**LSM5, U6 snRNA-associated Sm-like protein LSm5, Bos taurus**

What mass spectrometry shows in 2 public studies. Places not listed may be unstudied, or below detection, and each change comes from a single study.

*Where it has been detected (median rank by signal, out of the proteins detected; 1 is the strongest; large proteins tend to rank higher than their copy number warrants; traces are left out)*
  kidney	#3400 of 5200 (1 study)

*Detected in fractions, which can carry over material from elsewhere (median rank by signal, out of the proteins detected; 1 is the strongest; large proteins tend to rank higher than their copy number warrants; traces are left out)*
  endometrium, decellularized extracellular matrix	#240 of 1900 (1 study)
  oviduct, decellularized extracellular matrix	#400 of 2500 (1 study)
  ovarian cortex, decellularized extracellular matrix	#420 of 1900 (1 study)
  ovarian medulla, decellularized extracellular matrix	#580 of 2200 (1 study)

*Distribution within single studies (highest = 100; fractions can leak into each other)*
  endometrium decellularized extracellular matrix 100, oviduct decellularized extracellular matrix 66, ovarian cortex decellularized extracellular matrix 58, ovarian medulla decellularized extracellular matrix 39